Mus musculus Protein unc-79 homolog (Unc79)

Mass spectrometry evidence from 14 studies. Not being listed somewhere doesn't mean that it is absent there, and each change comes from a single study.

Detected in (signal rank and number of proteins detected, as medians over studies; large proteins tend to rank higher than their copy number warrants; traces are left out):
- cortical GFP-negative cells — #2200 of 4700 (1 study)
- striatum — #3100 of 7200 (2 studies, 1600 to 4600)
- forearm bone — #3200 of 6400 (1 study)
- femur — #3200 of 6200 (1 study)
- pelvis — #3300 of 6100 (1 study)
- cerebral cortex — #4000 of 8600 (1 study)
- brain — #4200 of 8400 (4 studies, 2300 to 4800)
- calvaria — #3200 of 4600 (1 study)
- thalamus — #5600 of 8800 (1 study)

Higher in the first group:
- brain of C57BL/6J mice | 4 weeks vs 1 week of age | 2.8-fold (n=9)

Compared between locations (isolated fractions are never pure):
- Mus musculus | epithelial cell-enriched fraction vs whole jejunum tissue | 2.2-fold lower (n=9)

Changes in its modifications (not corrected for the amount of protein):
- S1230 phosphorylation (Q0KK59): hippocampus of adult male C57BL/6N mice | pilocarpine-induced status epilepticus vs mock treatment, both 4 h after, diazepam given to both | 1.4-fold lower (n=4)
- S1255 phosphorylation (Q0KK59): hippocampus of adult male C57BL/6N mice | pilocarpine-induced status epilepticus vs mock treatment, both 4 h after, diazepam given to both | 1.5-fold lower (n=4)
- S1255 phosphorylation (Q0KK59): hippocampus of adult male C57BL/6N mice | pilocarpine-induced status epilepticus vs mock treatment, both 24 h after, diazepam given to both | 1.3-fold lower (n=4)
- S1553 phosphorylation (Q0KK59): cortex of 4-6 week-old mice | TrkC D240A;D242A knock-in vs wild type | 1.4-fold higher (n=4)
- S1596 phosphorylation (Q0KK59): cultured hippocampal neurons from mouse embryos (DIV21) | high KCl (56 mM, 5 min) vs low KCl (5.6 mM, 5 min) | 1.5-fold lower (n=4)